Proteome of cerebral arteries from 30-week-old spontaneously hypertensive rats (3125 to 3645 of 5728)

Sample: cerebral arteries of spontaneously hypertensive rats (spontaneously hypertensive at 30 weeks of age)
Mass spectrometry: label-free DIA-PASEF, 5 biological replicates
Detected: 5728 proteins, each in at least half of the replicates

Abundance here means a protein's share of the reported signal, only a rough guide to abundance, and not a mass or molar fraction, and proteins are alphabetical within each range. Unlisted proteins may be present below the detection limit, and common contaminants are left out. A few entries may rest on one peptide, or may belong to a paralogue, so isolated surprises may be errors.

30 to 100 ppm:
gene	protein
AABR07034438.1	UBX domain-containing protein 7
Abhd6	Monoacylglycerol lipase ABHD6
Acan	Aggrecan core protein
Ache	Acetylcholinesterase
Acot13	
Acox1	Peroxisomal acyl-coenzyme A oxidase 1
Acsbg1	Long-chain-fatty-acid--CoA ligase ACSBG1
Actr3b	
Adam15	Disintegrin and metalloproteinase domain-containing protein 15
Adamtsl4	ADAMTS-like protein 4
Adcy6	Adenylate cyclase type 6
Adcy9	
Add2	Beta-adducin
Adsl	
Afg2b	ATPase family gene 2 protein homolog B
Agps	Alkyldihydroxyacetonephosphate synthase, peroxisomal
Aif1	Allograft inflammatory factor 1
Akr1c15	Aldo-keto reductase family 1 member C15
Akr1c9	3-alpha-hydroxysteroid dehydrogenase
Akt2	RAC-beta serine/threonine-protein kinase
Alad	Delta-aminolevulinic acid dehydratase
Aldh3a1	Aldehyde dehydrogenase, dimeric NADP-preferring
Aldh3b1	Aldehyde dehydrogenase family 3 member B1
Alg5	
Alg9	
Ank3	Ankyrin-3
Ano10	
Antxr1	Anthrax toxin receptor 1
Antxr2	
Ap3m2	AP-3 complex subunit mu-2
Arfgap1	ADP-ribosylation factor GTPase-activating protein 1
Arhgap21	
Arhgef11	Rho guanine nucleotide exchange factor 11
Arhgef12	
Arl2	ADP-ribosylation factor-like protein 2
Arl6	
Arl6ip6	ADP-ribosylation factor-like protein 6-interacting protein 6
Arl8a	
Armc8	
Arvcf	Splicing regulator ARVCF
Asap1	Arf-GAP with SH3 domain, ANK repeat and PH domain-containing protein 1
Asap2	
Asns	Asparagine synthetase [glutamine-hydrolyzing]
Atp2b3	Plasma membrane calcium-transporting ATPase 3
Atp5mpl	ATP synthase subunit ATP5MPL, mitochondrial
Atp6ap2	Renin receptor
Atp6v0c	V-type proton ATPase 16 kDa proteolipid subunit c
Atxn2	
Aup1	Lipid droplet-regulating VLDL assembly factor AUP1
Avp	Vasopressin-neurophysin 2-copeptin
Axl	
Bag1	BAG family molecular chaperone regulator 1
Bag2	
Bak1	
Bles03	UPF0696 protein C11orf68 homolog
Bloc1s5	Biogenesis of lysosome-related organelles complex 1 subunit 5
Bok	Bcl-2-related ovarian killer protein
Brd4	
C4bpa	C4b-binding protein alpha chain
Ca2	Carbonic anhydrase 2
Cab39l	
Cad	
Cadm4	Cell adhesion molecule 4
Cadps	Calcium-dependent secretion activator 1
Calcrl	Calcitonin gene-related peptide type 1 receptor
Camk1	Calcium/calmodulin-dependent protein kinase type 1
Capn8	Calpain-8
Caskin2	
Casp1	Caspase-1
Cbfb	
Ccdc91	Coiled-coil domain-containing protein 91
Ccm2	
Cct6b	
Cd63	CD63 antigen
Cdc26	Anaphase-promoting complex subunit CDC26
Cdc42ep4	
Cdc42se1	CDC42 small effector protein 1
Cdh6	Cadherin-6
Cdkn1b	
Cdkn2aip	CDKN2A-interacting protein
Celf2	CUGBP Elav-like family member 2
Cers2	
Cfap418	Cilia- and flagella-associated protein 418
Cfb	
Cfh	
Chp2	Calcineurin B homologous protein 2
Ciao1	Probable cytosolic iron-sulfur protein assembly protein CIAO1
Ciao3	Cytosolic iron-sulfur assembly component 3
Clasp1	
Clcn3	H(+)/Cl(-) exchange transporter 3
Cnnm2	Metal transporter CNNM2
Cnot1	
Cnrip1	CB1 cannabinoid receptor-interacting protein 1
Commd10	
Commd6	
Copg2	Coatomer subunit gamma-2
Copz2	
Cped1	
Cpne2	
Crybg3	
Ctc1	
Ctdnep1	CTD nuclear envelope phosphatase 1
Ctdp1	
Ctdsp1	
Ctsl	Procathepsin L
Cyb561d2	Transmembrane reductase CYB561D2
Cyp26b1	Cytochrome P450 26B1
Daam2	
Daglb	Diacylglycerol lipase-beta
Dbh	Dopamine beta-hydroxylase
Dcps	m7GpppX diphosphatase
Dennd10	
Dffa	
Dgat1	Diacylglycerol O-acyltransferase 1
Dgka	Diacylglycerol kinase alpha
Dhrs4	Dehydrogenase/reductase SDR family member 4
Dhx32	
Dhx36	ATP-dependent DNA/RNA helicase DHX36
Dip2b	
Dip2c	
Dis3	
Dkk2	
Dmxl1	
Dnajc10	DnaJ homolog subfamily C member 10
Dnajc2	DnaJ homolog subfamily C member 2
Dnajc6	
Dock10	
Dock8	
Dpy19l3	
Ebag9	Receptor-binding cancer antigen expressed on SiSo cells
Eef1a2	Elongation factor 1-alpha 2
Efr3a	
Egfr	
Eif1a	Eukaryotic translation initiation factor 1A
Eif2ak2	Interferon-induced, double-stranded RNA-activated protein kinase
Eif2b5	Translation initiation factor eIF2B subunit epsilon
Eif2s3y	Eukaryotic translation initiation factor 2 subunit 3, Y-linked
Eif3j	Eukaryotic translation initiation factor 3 subunit J
Eif4ebp2	
Eipr1	EARP and GARP complex-interacting protein 1
Elac2	Zinc phosphodiesterase ELAC protein 2
Eloa	Elongin-A
Eml4	
ENSRNOG00000063112	UDP-glucose glycoprotein glucosyltransferase 2
ENSRNOG00000068816	Large ribosomal subunit protein mL50
ENSRNOG00000069456	Nicotinamide riboside kinase 1
Ephb4	
Ephx2	Bifunctional epoxide hydrolase 2
Exoc2	Exocyst complex component 2
F2	Prothrombin
F8a1	40-kDa huntingtin-associated protein
Fam107b	Protein FAM107B
Fam210a	Protein FAM210A
Fam8a1	
Farp2	
Fbxl20	F-box/LRR-repeat protein 20
Fbxo2	
Fbxw17	
Fgl2	
Fhit	Bis(5'-adenosyl)-triphosphatase
Fhod1	
Fndc3b	
Frmd8	FERM domain-containing protein 8
Fto	Alpha-ketoglutarate-dependent dioxygenase FTO
Fxn	Frataxin, mitochondrial
Gab2	GRB2-associated-binding protein 2
Gadd45gip1	Large ribosomal subunit protein mL64
Galnt7	N-acetylgalactosaminyltransferase 7
Gatb	
Gatd1	
Gbp2	Guanylate-binding protein 2
Gca	
Gemin5	
Gjb6	
Glce	
Glipr2	
Glt8d2	
Glyr1	Cytokine-like nuclear factor N-PAC
Gmpr2	
Golga5	Golgin subfamily A member 5
Gorasp1	Golgi reassembly-stacking protein 1
Gpr107	Protein GPR107
Gprc5b	
Gpsm1	G-protein-signaling modulator 1
Gpx3	Glutathione peroxidase 3
Grip2	Glutamate receptor-interacting protein 2
Gtf2i	General transcription factor II-I
Gtf3c1	General transcription factor 3C polypeptide 1
Gtf3c3	
Gtf3c4	
Gucy1a2	Guanylate cyclase soluble subunit alpha-2
Gusb	Beta-glucuronidase
H1f10	
Hbs1l	HBS1-like protein
Hdac3	Histone deacetylase 3
Hdgfl2	Hepatoma-derived growth factor-related protein 2
Hectd4	
Herc2	
Herc4	Probable E3 ubiquitin-protein ligase HERC4
Hif1an	
Hikeshi	Protein Hikeshi
Hmgcs1	Hydroxymethylglutaryl-CoA synthase, cytoplasmic
Hoga1	
Hspa13	Heat shock 70 kDa protein 13
Htra2	
Htt	Huntingtin
Ifi30	Gamma-interferon-inducible lysosomal thiol reductase
Ifit3	
Ighmbp2	DNA-binding protein SMUBP-2
Igsf8	
Iqsec1	IQ motif and SEC7 domain-containing protein 1
Irf2bpl	Probable E3 ubiquitin-protein ligase IRF2BPL
Isg15	
Islr	
Itga11	
Itgam	
Itih3	Inter-alpha-trypsin inhibitor heavy chain H3
Itm2b	Integral membrane protein 2B
Itpk1	
Itsn2	
Jak1	
Jph1	
Kdm1a	
Ksr1	
L2hgdh	
Lamtor3	Ragulator complex protein LAMTOR3
Lamtor4	
Larp7	La-related protein 7
Lgals8	Galectin-8
Lin7b	Protein lin-7 homolog B
Lins1	
Llgl1	Lethal(2) giant larvae protein homolog 1
Lman2l	
LOC100360601	
LOC100361913	
Lpcat3	Lysophospholipid acyltransferase 5
Lrrc25	
Lsm1	
Lsm3	
Ly6h	
Ly75	
Lyn	Tyrosine-protein kinase Lyn
Maip1	m-AAA protease-interacting protein 1, mitochondrial
Man2a2	
Man2b1	
Map2	Microtubule-associated protein 2
Marchf5	
Mavs	Mitochondrial antiviral-signaling protein
Mcur1	
Mettl13	
Mettl26	Methyltransferase-like 26
Mfap2	
Mfap4	
Mfsd10	
Mgst1	Microsomal glutathione S-transferase 1
Mical1	[F-actin]-monooxygenase MICAL1
Micos10	MICOS complex subunit Mic10
Mospd2	
Mpzl1	Myelin protein zero-like protein 1
Mrpl15	
Mrpl3	Large ribosomal subunit protein uL3m
Mrpl45	
Mrpl47	
Mrpl49	
Mrpl57	
Mrps2	
Mrps5	
Msrb1	Methionine-R-sulfoxide reductase B1
Msrb2	Methionine-R-sulfoxide reductase B2, mitochondrial
Mst1r	
Mt-Cyb	
mt-Nd2	
Mta1	Metastasis-associated protein MTA1
Mthfd1l	
Mtif2	
Mtmr2	
Mtss2	
Mvb12a	Multivesicular body subunit 12A
Mycbp2	
Myo18a	Unconventional myosin-XVIIIa
Myo1e	Unconventional myosin-Ie
Myo5a	Unconventional myosin-Va
Naa50	
Napepld	N-acyl-phosphatidylethanolamine-hydrolyzing phospholipase D
Nbas	
Ncam2	
Ncdn	Neurochondrin
Ndufa13	
Ndufa5	NADH dehydrogenase [ubiquinone] 1 alpha subcomplex subunit 5
Ndufaf2	
Ndufaf3	NADH dehydrogenase [ubiquinone] 1 alpha subcomplex assembly factor 3
Ndufaf6	NADH dehydrogenase (ubiquinone) complex I, assembly factor 6
Nek7	Serine/threonine-protein kinase Nek7
Nemf	
Nfkb2	
Nktr	
Nop10	
Nras	GTPase NRas
Nsdhl	Sterol-4-alpha-carboxylate 3-dehydrogenase, decarboxylating
Nt5c3b	7-methylguanosine phosphate-specific 5'-nucleotidase
Ntrk3	NT-3 growth factor receptor
Nudt19	Acyl-coenzyme A diphosphatase NUDT19
Nup107	Nuclear pore complex protein Nup107
Nup188	
Nup37	
Nup43	
Nutf2	Nuclear transport factor 2
Nxf1	Nuclear RNA export factor 1
Oas1a	2'-5'-oligoadenylate synthase 1A
Ocrl	Inositol polyphosphate 5-phosphatase OCRL
Ogdhl	2-oxoglutarate dehydrogenase-like, mitochondrial
Omg	
Ormdl2	
Osbpl5	
Osbpl9	
Ostc	Oligosaccharyltransferase complex subunit OSTC
Otulin	
Oxr1	Oxidation resistance protein 1
Paics	Bifunctional phosphoribosylaminoimidazole carboxylase/phosphoribosylaminoimidazole succinocarboxamide synthetase
Pak1	Serine/threonine-protein kinase PAK 1
Pard3b	
Pars2	Probable proline--tRNA ligase, mitochondrial
Parvb	
Pdcl3	Phosducin-like protein 3
Pde1a	
Pef1	Peflin
Pex11b	
Phex	
Phkb	
Pi4ka	Phosphatidylinositol 4-kinase alpha
Pi4kb	Phosphatidylinositol 4-kinase beta
Pik3c3	Phosphatidylinositol 3-kinase catalytic subunit type 3
Pip4p1	Type 1 phosphatidylinositol 4,5-bisphosphate 4-phosphatase
Pitpnm2	
Pkn1	Serine/threonine-protein kinase N1
Pla2g15	Lysosomal phospholipase A and acyltransferase
Plbd2	Putative phospholipase B-like 2
Pld2	Phospholipase D2
Pld3	5'-3' exonuclease PLD3
Plekhg5	Pleckstrin homology domain-containing family G member 5
Plg	Plasminogen
Plp2	Proteolipid protein 2
Ppl	
Ppm1l	
Ppox	
Ppp2r5c	
Ppp4r1	Serine/threonine-protein phosphatase 4 regulatory subunit 1
Prcp	
Prkaa2	5'-AMP-activated protein kinase catalytic subunit alpha-2
Prkab1	5'-AMP-activated protein kinase subunit beta-1
Prpf3	
Prpf4b	
Psat1	
Ptk2b	Protein-tyrosine kinase 2-beta
Ptpmt1	Phosphatidylglycerophosphatase and protein-tyrosine phosphatase 1
Ptprc	Receptor-type tyrosine-protein phosphatase C
Ptprg	
Pum2	
Qrsl1	Glutamyl-tRNA(Gln) amidotransferase subunit A, mitochondrial
Qsox2	
Rab22a	
Rab23	
Rab4a	Ras-related protein Rab-4A
Rab6b	
Rab8b	Ras-related protein Rab-8B
Rabgap1	
Rabgef1	
Ralgapa1	Ral GTPase-activating protein subunit alpha-1
Rars2	
Rasa1	Ras GTPase-activating protein 1
Rasa3	Ras GTPase-activating protein 3
Rasgrp2	RAS guanyl-releasing protein 2
Rbm10	RNA-binding protein 10
Rbm15	
Rbm4b	RNA-binding protein 4B
Rbp4	Retinol-binding protein 4
Recql5	ATP-dependent DNA helicase Q5
Rela	Transcription factor p65
Ric8a	Chaperone Ric-8A
Rictor	
Rint1	
Rnf14	
Rnf187	E3 ubiquitin-protein ligase RNF187
Rnls	Renalase
Robo1	Roundabout homolog 1
Rpa1	
Rpl6-ps6	
Rptor	
Ryr2	Ryanodine receptor 2
Sar1b	Small COPII coat GTPase SAR1B
Sbf2	
Scamp4	Secretory carrier-associated membrane protein 4
Scarf2	
Scfd2	
Scly	Selenocysteine lyase
Scoc	Short coiled-coil protein
Sec24d	
Sel1l	Protein sel-1 homolog 1
Serinc3	
Setd3	Actin-histidine N-methyltransferase
Setd7	
Sf3b5	
Sf3b6	
Sh3d19	
Sh3pxd2b	
Sigirr	Single Ig IL-1-related receptor
Sirpa	Tyrosine-protein phosphatase non-receptor type substrate 1
Slc11a2	Natural resistance-associated macrophage protein 2
Slc24a3	Sodium/potassium/calcium exchanger 3
Slc25a13	Electrogenic aspartate/glutamate antiporter SLC25A13, mitochondrial
Slc25a17	
Slc25a35	
Slc26a2	Sulfate transporter
Slc29a1	Equilibrative nucleoside transporter 1
Slc35b4	
Slc47a1	Multidrug and toxin extrusion protein 1
Slc4a7	Sodium bicarbonate cotransporter 3
Slco2a1	Solute carrier organic anion transporter family member 2A1
Slfn5	
Sltm	
Smap2	
Smim26	
Snf8	Vacuolar-sorting protein SNF8
Snrpa	
Snrpf	
Spock2	
Spryd4	SPRY domain-containing protein 4
Ssu72	RNA polymerase II subunit A C-terminal domain phosphatase SSU72
Stag1	
Stam	
Stambp	STAM-binding protein
Stk10	Serine/threonine-protein kinase 10
Stox1	
Sts	Steryl-sulfatase
Stx8	Syntaxin-8
Stxbp2	Syntaxin-binding protein 2
Supt16h	
Supt6h	
Synj1	Synaptojanin-1
Synj2	Synaptojanin-2
Taco1	Translational activator of cytochrome c oxidase 1
Tagln3	Transgelin-3
Tax1bp3	Tax1-binding protein 3
Tbc1d10b	
Tbc1d17	
Tbc1d5	
Tbcc	
Tbce	Tubulin-specific chaperone E
Tbk1	
Tbl1x	
Tcaf2c	
Tcea1	Transcription elongation factor A protein 1
Tead1	
Tgfbrap1	
Them4	Acyl-coenzyme A thioesterase THEM4
Thoc2	
Timm21	Mitochondrial import inner membrane translocase subunit Tim21
Tjp2	
Tlr3	
Tmbim6	Bax inhibitor 1
Tmco1	Calcium load-activated calcium channel
Tmem106b	Transmembrane protein 106B
Tmem30a	Cell cycle control protein 50A
Tmem38a	Trimeric intracellular cation channel type A
Tmem38b	Trimeric intracellular cation channel type B
Tmem62	
Tmem87b	
Tnik	
Tor3a	Torsin-3A
Tppp	Tubulin polymerization-promoting protein
Trappc1	Trafficking protein particle complex subunit 1
Trappc13	Trafficking protein particle complex subunit 13
Trappc9	
Trim25	
Trim3	Tripartite motif-containing protein 3
Trim56	
Trip11	
Trip4	
Trmt1	
Trrap	
Tsc2	Tuberin
Tspan13	Tetraspanin-13
Tsr1	
Ttc8	
Tubgcp2	
Tubgcp3	
Tulp3	
Ube2b	Ubiquitin-conjugating enzyme E2 B
Ube2o	
Ube2q1	
Ube3a	
Ubqln1	Ubiquilin-1
Ubtf	Nucleolar transcription factor 1
Urgcp	
Usp11	Ubiquitin carboxyl-terminal hydrolase 11
Usp19	Ubiquitin carboxyl-terminal hydrolase 19
Uvrag	
Vat1l	
Vps16	
Vps25	Vacuolar protein-sorting-associated protein 25
Vps33b	Vacuolar protein sorting-associated protein 33B
Vps36	Vacuolar protein-sorting-associated protein 36
Vps39	
Vps50	Syndetin
Vps52	Vacuolar protein sorting-associated protein 52 homolog
Vsir	
Wdr77	Methylosome protein WDR77
Wnk1	Serine/threonine-protein kinase WNK1
Wnt4	Protein Wnt-4
Wtip	
Xpnpep3	Xaa-Pro aminopeptidase 3
Xrcc6	
Ypel5	
Ythdf3	
Yy1	
Zc3hc1	
Zeb1	Zinc finger E-box-binding homeobox 1
Zfp330	
Zfp787	
Znfx1	
Zranb2	Zinc finger Ran-binding domain-containing protein 2